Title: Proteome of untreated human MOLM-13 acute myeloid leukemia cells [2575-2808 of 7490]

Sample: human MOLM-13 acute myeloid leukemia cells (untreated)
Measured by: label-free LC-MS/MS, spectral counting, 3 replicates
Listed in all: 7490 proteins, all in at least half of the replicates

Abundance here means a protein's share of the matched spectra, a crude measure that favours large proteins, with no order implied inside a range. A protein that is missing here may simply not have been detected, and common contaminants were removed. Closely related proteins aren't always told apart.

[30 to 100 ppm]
Protein AAR2 homolog (AAR2) [Q9Y312]; Alanyl-tRNA editing protein Aarsd1 (AARSD1) [Q9BTE6]; ATP-binding cassette sub-family A member 13 (ABCA13) [Q86UQ4]; ATP-binding cassette sub-family F member 3 (ABCF3) [Q9NUQ8]; Short-chain specific acyl-CoA dehydrogenase, mitochondrial (ACADS) [P16219]; Arf-GAP with coiled-coil, ANK repeat and PH domain-containing protein 1 (ACAP1) [Q15027]; Long-chain-fatty-acid--CoA ligase 5 (ACSL5) [Q9ULC5]; Proteasomal ubiquitin receptor ADRM1 (ADRM1) [Q16186]; Arf-GAP domain and FG repeat-containing protein 1 (AGFG1) [P52594]; S-adenosylhomocysteine hydrolase-like protein 1 (AHCYL1) [O43865]; Adenylate kinase isoenzyme 6 (AK6) [Q9Y3D8]; A-kinase anchor protein 11 (AKAP11) [Q9UKA4]; A-kinase anchor protein 9 (AKAP9) [Q99996]; Aldehyde dehydrogenase X, mitochondrial (ALDH1B1) [P30837]; Succinate-semialdehyde dehydrogenase, mitochondrial (ALDH5A1) [P51649]; Ankyrin repeat domain-containing protein 24 (ANKRD24) [Q8TF21]; ADP-ribosylation factor GTPase-activating protein 1 (ARFGAP1) [Q8N6T3]; Brefeldin A-inhibited guanine nucleotide-exchange protein 2 (ARFGEF2) [Q9Y6D5]; Rho GTPase-activating protein 15 (ARHGAP15) [Q53QZ3].
AT-rich interactive domain-containing protein 4A (ARID4A) [P29374]; Histone-lysine N-methyltransferase ASH1L (ASH1L) [Q9NR48]; ATP synthase F(0) complex subunit f, mitochondrial (ATP5MF) [P56134]; Transcriptional regulator ATRX (ATRX) [P46100]; Ataxin-3 (ATXN3) [P54252]; BPTF-associated chromatin complex component 1 (BACC1) [Q8IXM2]; BAG family molecular chaperone regulator 4 (BAG4) [O95429]; Bromodomain adjacent to zinc finger domain protein 2A (BAZ2A) [Q9UIF9]; Polycomb complex protein BMI-1 (BMI1) [P35226]; Bromodomain-containing protein 3 (BRD3) [Q15059]; Calcium-regulated heat-stable protein 1 (CARHSP1) [Q9Y2V2]; Coiled-coil and C2 domain-containing protein 1A (CC2D1A) [Q6P1N0]; Coiled-coil domain-containing protein 22 (CCDC22) [O60826]; Cell division cycle protein 16 homolog (CDC16) [Q13042]; Cell division cycle protein 23 homolog (CDC23) [Q9UJX2]; Cyclin-dependent kinase 13 (CDK13) [Q14004]; CDKN2AIP N-terminal-like protein (CDKN2AIPNL) [Q96HQ2]; Coiled-coil-helix-coiled-coil-helix domain-containing protein 2 (CHCHD2) [Q9Y6H1]; Chromodomain-helicase-DNA-binding protein 5 (CHD5) [Q8TDI0].
Chromatin target of PRMT1 protein (CHTOP) [Q9Y3Y2]; CDGSH iron-sulfur domain-containing protein 1 (CISD1) [Q9NZ45]; Cytoskeleton-associated protein 2 (CKAP2) [Q8WWK9]; Cyclin-dependent kinases regulatory subunit 1 (CKS1B) [P61024]; CAP-Gly domain-containing linker protein 1 (CLIP1) [P30622]; Cap-specific mRNA (nucleoside-2'-O-)-methyltransferase 1 (CMTR1) [Q8N1G2]; CCR4-NOT transcription complex subunit 6-like (CNOT6L) [Q96LI5]; Conserved oligomeric Golgi complex subunit 2 (COG2) [Q14746]; Conserved oligomeric Golgi complex subunit 3 (COG3) [Q96JB2]; Conserved oligomeric Golgi complex subunit 6 (COG6) [Q9Y2V7]; Coilin (COIL) [P38432]; Ubiquinone biosynthesis monooxygenase COQ6, mitochondrial (COQ6) [Q9Y2Z9]; Coronin-7 (CORO7) [P57737]; CREB-binding protein (CREBBP) [Q92793]; Cytokine receptor-like factor 3 (CRLF3) [Q8IUI8]; C-terminal-binding protein 2 (CTBP2) [P56545]; Transcriptional repressor CTCF (CTCF) [P49711]; RNA polymerase II subunit A C-terminal domain phosphatase (CTDP1) [Q9Y5B0]; CWF19-like protein 2 (CWF19L2) [Q2TBE0].
ATP-dependent DNA helicase DDX31 (DDX31) [Q9H8H2]; Developmentally-regulated GTP-binding protein 2 (DRG2) [P55039]; Dystonin (DST) [Q03001]; Destrin (DSTN) [P60981]; Dual specificity protein phosphatase 23 (DUSP23) [Q9BVJ7]; Eukaryotic translation initiation factor 4E-binding protein 1 (EIF4EBP1) [Q13541]; Eukaryotic translation initiation factor 4E transporter (EIF4ENIF1) [Q9NRA8]; Echinoderm microtubule-associated protein-like 3 (EML3) [Q32P44]; Enhancer of polycomb homolog 1 (EPC1) [Q9H2F5]; DNA excision repair protein ERCC-6-like (ERCC6L) [Q2NKX8]; 3'-5' exoribonuclease 1 (ERI1) [Q8IV48]; Endoplasmic reticulum metallopeptidase 1 (ERMP1) [Q7Z2K6]; Acyl-CoA 6-desaturase (FADS2) [O95864]; Protein FAM107B (FAM107B) [Q9H098]; Protein FAM162A (FAM162A) [Q96A26]; Protein FAM98A (FAM98A) [Q8NCA5]; Fanconi anemia group I protein (FANCI) [Q9NVI1]; Fanconi anemia group M protein (FANCM) [Q8IYD8]; F-BAR domain only protein 1 (FCHO1) [O14526].
Formin-binding protein 4 (FNBP4) [Q8N3X1]; Transcription factor GATA-4 (GATA4) [P43694]; Glutaredoxin-related protein 5, mitochondrial (GLRX5) [Q86SX6]; GDP-mannose 4,6 dehydratase (GMDS) [O60547]; Mannose-1-phosphate guanylyltransferase regulatory subunit alpha (GMPPA) [Q96IJ6]; Guanine nucleotide-binding protein subunit alpha-13 (GNA13) [Q14344]; Glucosamine 6-phosphate N-acetyltransferase (GNPNAT1) [Q96EK6]; EKC/KEOPS complex subunit GON7 (GON7) [Q9BXV9]; G patch domain-containing protein 8 (GPATCH8) [Q9UKJ3]; Gasdermin-D (GSDMD) [P57764]; HCLS1-associated protein X-1 (HAX1) [O00165]; 5'-deoxynucleotidase HDDC2 (HDDC2) [Q7Z4H3]; Helicase-like transcription factor (HLTF) [Q14527]; Intercellular adhesion molecule 1 (ICAM1) [P05362]; Intercellular adhesion molecule 3 (ICAM3) [P32942]; Immunoglobulin-binding protein 1 (IGBP1) [P78318]; Pro-interleukin-16 (IL16) [Q14005]; Integrin-linked kinase-associated serine/threonine phosphatase 2C (ILKAP) [Q9H0C8]; Integrator complex subunit 9 (INTS9) [Q9NV88].
Importin-11 (IPO11) [Q9UI26]; Interferon regulatory factor 2-binding protein 1 (IRF2BP1) [Q8IU81]; Intersectin-2 (ITSN2) [Q9NZM3]; KAT8 regulatory NSL complex subunit 3 (KANSL3) [Q9P2N6]; Lysine-specific demethylase 5B (KDM5B) [Q9UGL1]; Low-density lipoprotein receptor (LDLR) [P01130]; Serine/threonine-protein kinase MARK2 (MARK2) [Q7KZI7]; Methylcrotonoyl-CoA carboxylase subunit alpha, mitochondrial (MCCC1) [Q96RQ3]; LRP chaperone MESD (MESD) [Q14696]; Methyltransferase-like 26 (METTL26) [Q96S19]; MAX gene-associated protein (MGA) [Q8IWI9]; Mis18-binding protein 1 (MIS18BP1) [Q6P0N0]; DNA-3-methyladenine glycosylase (MPG) [P29372]; Large ribosomal subunit protein uL16m (MRPL16) [Q9NX20]; Large ribosomal subunit protein uL23m (MRPL23) [Q16540]; Large ribosomal subunit protein mL62 (MRPL58) [Q14197]; Large ribosomal subunit protein mL66 (MRPS18A) [Q9NVS2]; Small ribosomal subunit protein bS1m (MRPS28) [Q9Y2Q9]; Small ribosomal subunit protein bS6m (MRPS6) [P82932].
Metaxin-2 (MTX2) [O75431]; Myosin-14 (MYH14) [Q7Z406]; Unconventional myosin-XVIIIb (MYO18B) [Q8IUG5]; Neurochondrin (NCDN) [Q9UBB6]; Kinetochore protein NDC80 homolog (NDC80) [O14777]; NADH dehydrogenase [ubiquinone] 1 alpha subcomplex subunit 2 (NDUFA2) [O43678]; Cytochrome c oxidase subunit NDUFA4 (NDUFA4) [O00483]; NADH dehydrogenase [ubiquinone] 1 alpha subcomplex assembly factor 4 (NDUFAF4) [Q9P032]; NADH dehydrogenase [ubiquinone] iron-sulfur protein 5 (NDUFS5) [O43920]; Protein NEDD1 (NEDD1) [Q8NHV4]; Cysteine desulfurase (NFS1) [Q9Y697]; Notchless protein homolog 1 (NLE1) [Q9NVX2]; RNA-binding protein NOB1 (NOB1) [Q9ULX3]; Nucleolar protein 11 (NOL11) [Q9H8H0]; Polynucleotide 5'-hydroxyl-kinase NOL9 (NOL9) [Q5SY16]; NPC intracellular cholesterol transporter 2 (NPC2) [P61916]; RPS10-NUDT3 protein (NP_001189399.1); G patch domain-containing protein 4 isoform 1 (NP_056405.2); GTPase NRas (NRAS) [P01111].
Histone-lysine N-methyltransferase NSD3 (NSD3) [Q9BZ95]; Nuclear ubiquitous casein and cyclin-dependent kinase substrate 1 (NUCKS1) [Q9H1E3]; Protein numb homolog (NUMB) [P49757]; Nucleoporin NUP35 (NUP35) [Q8NFH5]; Oxysterol-binding protein-related protein 1 (OSBPL1A) [Q9BXW6]; Prolyl 3-hydroxylase 1 (P3H1) [Q32P28]; Phosphoprotein associated with glycosphingolipid-enriched microdomains 1 (PAG1) [Q9NWQ8]; Protein PALS2 (PALS2) [Q9NZW5]; Propionyl-CoA carboxylase beta chain, mitochondrial (PCCB) [P05166]; PDZ and LIM domain protein 5 (PDLIM5) [Q96HC4]; Peroxisomal membrane protein PEX14 (PEX14) [O75381]; PHD finger-like domain-containing protein 5A (PHF5A) [Q7RTV0]; 1-phosphatidylinositol 4,5-bisphosphate phosphodiesterase gamma-1 (PLCG1) [P19174]; RNA-binding protein PNO1 (PNO1) [Q9NRX1]; Patatin-like phospholipase domain-containing protein 6 (PNPLA6) [Q8IY17]; GDP-fucose protein O-fucosyltransferase 1 (POFUT1) [Q9H488]; Pogo transposable element with ZNF domain (POGZ) [Q7Z3K3]; DNA polymerase alpha subunit B (POLA2) [Q14181]; Polymerase delta-interacting protein 2 (POLDIP2) [Q9Y2S7].
DNA-directed RNA polymerase III subunit RPC2 (POLR3B) [Q9NW08]; RING-type E3 ubiquitin-protein ligase PPIL2 (PPIL2) [Q13356]; Neurabin-2 (PPP1R9B) [Q96SB3]; Phosphoribosyl pyrophosphate synthase-associated protein 1 (PRPSAP1) [Q14558]; Phosphoribosyl pyrophosphate synthase-associated protein 2 (PRPSAP2) [O60256]; Protein PRR14L (PRR14L) [Q5THK1]; Polypyrimidine tract-binding protein 3 (PTBP3) [O95758]; Glutamyl-tRNA(Gln) amidotransferase subunit A, mitochondrial (QRSL1) [Q9H0R6]; Queuine tRNA-ribosyltransferase accessory subunit 2 (QTRT2) [Q9H974]; Ras-related protein Rab-5A (RAB5A) [P20339]; Ras-related protein Ral-A (RALA) [P11233]; Ras GTPase-activating protein 1 (RASA1) [P20936]; RNA-binding protein 27 (RBM27) [Q9P2N5]; RNA-binding protein 5 (RBM5) [P52756]; RNA-binding protein 6 (RBM6) [P78332]; RNA-binding protein 7 (RBM7) [Q9Y580]; Reticulocalbin-2 (RCN2) [Q14257]; RalBP1-associated Eps domain-containing protein 1 (REPS1) [Q96D71]; E3 ubiquitin-protein ligase RNF213 (RNF213) [Q63HN8].
Rho-associated protein kinase 2 (ROCK2) [O75116]; Large ribosomal subunit protein eL43 (RPL37A) [P61513]; Ribonuclease P protein subunit p38 (RPP38) [P78345]; Ribosomal protein eS27-like (RPS27L) [Q71UM5]; Sacsin (SACS) [Q9NZJ4]; SR-related and CTD-associated factor 4 (SCAF4) [O95104]; Selenoprotein F (SELENOF) [O60613]; Probable helicase senataxin (SETX) [Q7Z333]; Serine/threonine-protein kinase Sgk3 (SGK3) [Q96BR1]; Endophilin-B1 (SH3GLB1) [Q9Y371]; Sedoheptulokinase (SHPK) [Q9UHJ6]; Monocarboxylate transporter 4 (SLC16A3) [O15427]; Mitochondrial dicarboxylate carrier (SLC25A10) [Q9UBX3]; Equilibrative nucleobase transporter 1 (SLC43A3) [Q8NBI5]; Sodium bicarbonate cotransporter 3 (SLC4A7) [Q9Y6M7]; Large neutral amino acids transporter small subunit 1 (SLC7A5) [Q01650]; Stromal membrane-associated protein 2 (SMAP2) [Q8WU79]; SNARE-associated protein Snapin (SNAPIN) [O95295]; Sperm-associated antigen 7 (SPAG7) [O75391].
Cytospin-B (SPECC1) [Q5M775]; Serine palmitoyltransferase 1 (SPTLC1) [O15269]; Sequestosome-1 (SQSTM1) [Q13501]; Syntaxin-12 (STX12) [Q86Y82]; SURP and G-patch domain-containing protein 2 (SUGP2) [Q8IX01]; Nesprin-2 (SYNE2) [Q8WXH0]; TBC1 domain family member 23 (TBC1D23) [Q9NUY8]; Thromboxane-A synthase (TBXAS1) [P24557]; Tudor domain-containing protein 7 (TDRD7) [Q8NHU6]; Teneurin-4 (TENM4) [Q6N022]; Testis-expressed protein 10 (TEX10) [Q9NXF1]; Testis-expressed protein 264 (TEX264) [Q9Y6I9]; Tuftelin-interacting protein 11 (TFIP11) [Q9UBB9]; Fructose-2,6-bisphosphatase TIGAR (TIGAR) [Q9NQ88]; Mitochondrial import inner membrane translocase subunit Tim23 (TIMM23) [O14925]; Talin-2 (TLN2) [Q9Y4G6]; Toll-like receptor 2 (TLR2) [O60603]; Tumor necrosis factor alpha-induced protein 8 (TNFAIP8) [O95379]; TraB domain-containing protein (TRABD) [Q9H4I3].
TRAF3-interacting JNK-activating modulator (TRAF3IP3) [Q9Y228]; Trafficking protein particle complex subunit 11 (TRAPPC11) [Q7Z392]; Transcription intermediary factor 1-alpha (TRIM24) [O15164]; Pachytene checkpoint protein 2 homolog (TRIP13) [Q15645]; Tetratricopeptide repeat protein 27 (TTC27) [Q6P3X3]; Tubulin alpha-1A chain (TUBA1A) [Q71U36]; Ubiquitin-associated protein 2 (UBAP2) [Q5T6F2]; Ubiquitin-conjugating enzyme E2 D2 (UBE2D2/UBE2D3) [P62837]; Ubiquitin-conjugating enzyme E2 J1 (UBE2J1) [Q9Y385]; Ubiquitin-conjugating enzyme E2 S (UBE2S) [Q16763]; Ubiquitin conjugation factor E4 B (UBE4B) [O95155]; U3 small nucleolar RNA-associated protein 15 homolog (UTP15) [Q8TED0]; Intermembrane lipid transfer protein VPS13B (VPS13B) [Q7Z7G8]; Vacuolar protein sorting-associated protein 33A (VPS33A) [Q96AX1]; Vacuolar protein sorting-associated protein 37A (VPS37A) [Q8NEZ2]; WD repeat-containing protein 46 (WDR46) [O15213]; WD repeat-containing protein 48 (WDR48) [Q8TAF3]; Bifunctional 3'-5' exonuclease/ATP-dependent helicase WRN (WRN) [Q14191]; golgin subfamily A member 8-like protein 2-like isoform 3 (XP_001126912.1).
Splicing factor YJU2 (YJU2) [Q9BW85]; YTH domain-containing family protein 2 (YTHDF2) [Q9Y5A9]; Zinc finger CCHC domain-containing protein 3 (ZCCHC3) [Q9NUD5]; BUB3-interacting and GLEBS motif-containing protein ZNF207 (ZNF207) [O43670]; Zinc finger protein 292 (ZNF292) [O60281]; Zinc finger protein 74 (ZNF74) [Q16587].